Ras GTPase-activating protein-binding protein (APZ42_020913) in Daphnia magna

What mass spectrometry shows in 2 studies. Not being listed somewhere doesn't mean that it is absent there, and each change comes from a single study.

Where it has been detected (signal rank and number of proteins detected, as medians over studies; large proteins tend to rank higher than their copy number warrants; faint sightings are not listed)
- gut; rank 350 of 5000 (1 study)
- whole body; rank 430 of 4400 (1 study)
- whole organism; rank 420 of 2300 (1 study)